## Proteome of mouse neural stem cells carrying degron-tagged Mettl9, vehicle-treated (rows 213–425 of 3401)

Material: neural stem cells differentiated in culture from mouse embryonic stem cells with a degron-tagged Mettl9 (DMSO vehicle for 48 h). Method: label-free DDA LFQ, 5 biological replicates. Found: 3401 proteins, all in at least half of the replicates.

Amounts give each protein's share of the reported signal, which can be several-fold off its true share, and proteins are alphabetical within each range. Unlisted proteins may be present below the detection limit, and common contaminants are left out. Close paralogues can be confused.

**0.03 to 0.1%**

| Gene | Protein |
| --- | --- |
| Abce1 | ATP-binding cassette sub-family E member 1 |
| Actl6a | Actin-like protein 6A |
| Adamtsl1 | ADAMTS-like protein 1 |
| Anp32a | Acidic leucine-rich nuclear phosphoprotein 32 family member A |
| Apex1 | DNA repair nuclease/redox regulator APEX1 |
| Arf1/Arf3/Arf2 | ADP-ribosylation factor 1 |
| Atic | Bifunctional purine biosynthesis protein ATIC |
| Atp5pb | ATP synthase peripheral stalk subunit b, mitochondrial |
| Atp5pd | ATP synthase peripheral stalk subunit d, mitochondrial |
| Banf1 | Barrier-to-autointegration factor |
| BC035947 | BC035947 protein |
| Bcap31 | B-cell receptor-associated protein 31 |
| Btf3 | Transcription factor BTF3 |
| C1qbp | Complement component 1 Q subcomponent-binding protein, mitochondrial |
| Cacybp | Calcyclin-binding protein |
| Calr | Calreticulin |
| Calu | Calumenin |
| Cap1 | Adenylyl cyclase-associated protein 1 |
| Caprin1 | Caprin-1 |
| Cbx3 | Chromobox protein homolog 3 |
| Cbx5 | Chromobox protein homolog 5 |
| Cct3 | T-complex protein 1 subunit gamma |
| Cct7 | T-complex protein 1 subunit eta |
| Cdc42 | Cell division control protein 42 homolog |
| Cdv3 | Protein CDV3 |
| Ckb | Creatine kinase B-type |
| Clta | Clathrin light chain |
| Cltc | Clathrin heavy chain 1 |
| Cntrl | Centriolin |
| Cyb5b | Cytochrome b5 type B |
| Dbi | Acyl-CoA-binding protein |
| Dcps | m7GpppX diphosphatase |
| Ddx21 | Nucleolar RNA helicase 2 |
| Ddx39b | Spliceosome RNA helicase Ddx39b |
| Ddx3x/D1Pas1 | ATP-dependent RNA helicase DDX3X |
| Dhcr24 | Delta(24)-sterol reductase |
| Dhx36 | ATP-dependent DNA/RNA helicase DHX36 |
| Dhx9 | ATP-dependent RNA helicase A |
| Dnaja1 | DnaJ homolog subfamily A member 1 |
| Dpysl5 | Dihydropyrimidinase-related protein 5 |
| Dstn | Destrin |
| Eif1/Eif1b | Eukaryotic translation initiation factor 1 |
| Eif2s3x | Eukaryotic translation initiation factor 2 subunit 3, X-linked |
| Eif3a | Eukaryotic translation initiation factor 3 subunit A |
| Eif3b | Eukaryotic translation initiation factor 3 subunit B |
| Eif3e | Eukaryotic translation initiation factor 3 subunit E |
| Eif3f | Eukaryotic translation initiation factor 3 subunit F |
| Eif3g | Eukaryotic translation initiation factor 3 subunit G |
| Eif3l | Eukaryotic translation initiation factor 3 subunit L |
| Eif4g2 | Eukaryotic translation initiation factor 4 gamma 2 |
| Eif4h | Eukaryotic translation initiation factor 4H |
| Elavl1 | ELAV-like protein 1 |
| Eprs1 | Bifunctional glutamate/proline--tRNA ligase |
| Erh | Enhancer of rudimentary homolog |
| Etf1 | Eukaryotic peptide chain release factor subunit 1 |
| Fdps | Farnesyl pyrophosphate synthase |
| Fkbp1a | Peptidyl-prolyl cis-trans isomerase FKBP1A |
| Fkbp3 | Peptidyl-prolyl cis-trans isomerase FKBP3 |
| Flna | Filamin-A |
| Fscn1 | Fascin |
| Fubp1 | Far upstream element-binding protein 1 |
| G3bp2 | Ras GTPase-activating protein-binding protein 2 |
| Glo1 | Lactoylglutathione lyase |
| Gmps | GMP synthase [glutamine-hydrolyzing] |
| Gnb1 | Guanine nucleotide-binding protein G(I)/G(S)/G(T) subunit beta-1 |
| Gnb2/Gnb4 | Guanine nucleotide-binding protein G(I)/G(S)/G(T) subunit beta-2 |
| Got2 | Aspartate aminotransferase, mitochondrial |
| Gpi | Glucose-6-phosphate isomerase |
| Gtpbp4 | GTP-binding protein 4 |
| H2bc26/H2bu2/H2bc21 | Histone H2B type 3-B |
| Hdgf | Hepatoma-derived growth factor |
| Hint1 | Adenosine 5'-monophosphoramidase HINT1 |
| Hmga1 | High mobility group protein HMG-I/HMG-Y |
| Hnrnpc | Heterogeneous nuclear ribonucleoproteins C1/C2 |
| Hnrnpm | Heterogeneous nuclear ribonucleoprotein M |
| Hsp90b1 | Endoplasmin |
| Hspa9 | Stress-70 protein, mitochondrial |
| Idh1 | Isocitrate dehydrogenase [NADP] cytoplasmic |
| Idi1 | Isopentenyl-diphosphate Delta-isomerase 1 |
| Igf2bp1 | Insulin-like growth factor 2 mRNA-binding protein 1 |
| Ipo5 | Importin-5 |
| Jpt2 | Jupiter microtubule associated homolog 2 |
| Kars1 | Lysine--tRNA ligase |
| Khdrbs1 | KH domain-containing, RNA-binding, signal transduction-associated protein 1 |
| Khsrp | Far upstream element-binding protein 2 |
| Kpna2 | Importin subunit alpha-1 |
| Ktn1 | Kinectin |
| Lin28a | Protein lin-28 homolog A |
| Lrrc59 | Leucine-rich repeat-containing protein 59 |
| Luc7l | Putative RNA-binding protein Luc7-like 1 |
| Lyar | Cell growth-regulating nucleolar protein |
| Matr3 | Matrin-3 |
| Mest | Mesoderm-specific transcript protein |
| Mrpl12 | Large ribosomal subunit protein bL12m |
| Msh2 | DNA mismatch repair protein Msh2 |
| Msn | Moesin |
| Mtco2 | Cytochrome c oxidase subunit 2 |
| Mthfd1 | C-1-tetrahydrofolate synthase, cytoplasmic |
| Myh10 | Myosin-10 |
| Myl6 | Myosin light polypeptide 6 |
| Nono | Non-POU domain-containing octamer-binding protein |
| Nploc4 | Nuclear protein localization protein 4 homolog |
| Nsfl1c | NSFL1 cofactor p47 |
| Nudc | Nuclear migration protein nudC |
| Nup85 | Nuclear pore complex protein Nup85 |
| Nup93 | Nuclear pore complex protein Nup93 |
| Pa2g4 | Proliferation-associated protein 2G4 |
| Pabpn1 | Polyadenylate-binding protein 2 |
| Paics | Bifunctional phosphoribosylaminoimidazole carboxylase/phosphoribosylaminoimidazole succinocarboxamide synthetase |
| Pcbp2 | Poly(rC)-binding protein 2 |
| Pdcd11 | Protein RRP5 homolog |
| Pdia4 | Protein disulfide-isomerase A4 |
| Pdia6 | Protein disulfide-isomerase A6 |
| Pfkm | ATP-dependent 6-phosphofructokinase, muscle type |
| Pgd | 6-phosphogluconate dehydrogenase, decarboxylating |
| Phb1 | Prohibitin 1 |
| Pmpca | Mitochondrial-processing peptidase subunit alpha |
| Pnn | Pinin |
| Ppa1 | Inorganic pyrophosphatase |
| Ppid | Peptidyl-prolyl cis-trans isomerase D |
| Ppp1cc | Serine/threonine-protein phosphatase PP1-gamma catalytic subunit |
| Ppp1r9b | Neurabin-2 |
| Ppp2ca/Ppp2cb | Serine/threonine-protein phosphatase 2A catalytic subunit alpha isoform |
| Ppp2r1a | Serine/threonine-protein phosphatase 2A 65 kDa regulatory subunit A alpha isoform |
| Prdx6 | Peroxiredoxin-6 |
| Prep | Prolyl endopeptidase |
| Prmt1 | Protein arginine N-methyltransferase 1 |
| Prpf19 | Pre-mRNA-processing factor 19 |
| Prps1l1 | ribose-phosphate diphosphokinase |
| Psat1 | Phosphoserine aminotransferase |
| Psip1 | PC4 and SFRS1-interacting protein |
| Psma2 | Proteasome subunit alpha type-2 |
| Psma3 | Proteasome subunit alpha type-3 |
| Psma4 | Proteasome subunit alpha type-4 |
| Psma5 | Proteasome subunit alpha type-5 |
| Psma7 | Proteasome subunit alpha type-7 |
| Psmb1 | Proteasome subunit beta type-1 |
| Psmb4 | Proteasome subunit beta type-4 |
| Psmb5 | Proteasome subunit beta type-5 |
| Psmb6 | Proteasome subunit beta type-6 |
| Psmb7 | Proteasome subunit beta type-7 |
| Psmc5 | 26S proteasome regulatory subunit 8 |
| Psmc6 | 26S proteasome regulatory subunit 10B |
| Psmd2 | 26S proteasome non-ATPase regulatory subunit 2 |
| Psmd6 | 26S proteasome non-ATPase regulatory subunit 6 |
| Qki | KH domain-containing RNA-binding protein QKI |
| Rab14 | Ras-related protein Rab-14 |
| Rab1a | Ras-related protein Rab-1A |
| Raly | RNA-binding protein Raly |
| Rbbp4 | Histone-binding protein RBBP4 |
| Rbbp7 | Histone-binding protein RBBP7 |
| Rbm3 | RNA-binding protein 3 |
| Rbmxl1 | RNA binding motif protein, X-linked-like-1 |
| Rcc2 | Protein RCC2 |
| Rdx | Radixin |
| Recql5 | ATP-dependent DNA helicase Q5 |
| Rhoa/Rhoc | Transforming protein RhoA |
| Rpl12 | Large ribosomal subunit protein uL11 |
| Rpl13a | Large ribosomal subunit protein uL13 |
| Rpl14 | Large ribosomal subunit protein eL14 |
| Rpl22l1 | Ribosomal protein eL22-like 1 |
| Rpl24 | Large ribosomal subunit protein eL24 |
| Rpl32 | Large ribosomal subunit protein eL32 |
| Rpl37a | Large ribosomal subunit protein eL43 |
| Rps10 | Small ribosomal subunit protein eS10 |
| Rps12 | Small ribosomal subunit protein eS12 |
| Rps15 | Small ribosomal subunit protein uS19 |
| Rps15a | Small ribosomal subunit protein uS8 |
| Rps21 | Small ribosomal subunit protein eS21 |
| Rps24 | Small ribosomal subunit protein eS24 |
| Rrp1 | Ribosomal RNA processing protein 1 homolog A |
| Rsl1d1 | Ribosomal L1 domain-containing protein 1 |
| Ruvbl1 | RuvB-like 1 |
| Sec61b | Protein transport protein Sec61 subunit beta |
| Slc25a3 | Solute carrier family 25 member 3 |
| Slc25a5 | ADP/ATP translocase 2 |
| Slc2a1 | Solute carrier family 2, facilitated glucose transporter member 1 |
| Snd1 | Staphylococcal nuclease domain-containing protein 1 |
| Snrpd1 | Small nuclear ribonucleoprotein Sm D1 |
| Snrpd2 | Small nuclear ribonucleoprotein Sm D2 |
| Snrpf | Small nuclear ribonucleoprotein F |
| Snrpg | Small nuclear ribonucleoprotein G |
| Srsf1 | Serine/arginine-rich splicing factor 1 |
| Srsf3 | Serine/arginine-rich splicing factor 3 |
| Srsf4 | Serine/arginine-rich splicing factor 4 |
| Srsf5 | Serine/arginine-rich splicing factor 5 |
| Ssb | Lupus La protein homolog |
| Ssr4 | Translocon-associated protein subunit delta |
| St13 | Hsc70-interacting protein |
| Sub1 | Activated RNA polymerase II transcriptional coactivator p15 |
| Syncrip | Heterogeneous nuclear ribonucleoprotein Q |
| Taldo1 | Transaldolase |
| Taok1 | Serine/threonine-protein kinase TAO1 |
| Tardbp | TAR DNA-binding protein 43 |
| Tln2 | Talin-2 |
| Tmpo | Lamina-associated polypeptide 2, isoforms alpha/zeta |
| Top2a | DNA topoisomerase 2-alpha |
| Tpm3 | Tropomyosin alpha-3 chain |
| Tpm4 | Tropomyosin alpha-4 chain |
| Tubb3 | Tubulin beta-3 chain |
| U2af1 | Splicing factor U2AF 35 kDa subunit |
| U2af2 | Splicing factor U2AF 65 kDa subunit |
| Ube2l3 | Ubiquitin-conjugating enzyme E2 L3 |
| Ube2n | Ubiquitin-conjugating enzyme E2 N |
| Ube2v1/Ube2v2 | Ubiquitin-conjugating enzyme E2 variant 1 |
| Ubr2 | E3 ubiquitin-protein ligase UBR2 |
| Uchl3 | Ubiquitin carboxyl-terminal hydrolase isozyme L3 |
| Usp7 | Ubiquitin carboxyl-terminal hydrolase 7 |
| Vapa | Vesicle-associated membrane protein-associated protein A |
| Vdac1 | Non-selective voltage-gated ion channel VDAC1 |
| Vdac2 | Non-selective voltage-gated ion channel VDAC2 |
| Ywhag | 14-3-3 protein gamma |
| Znf207 | BUB3-interacting and GLEBS motif-containing protein ZNF207 |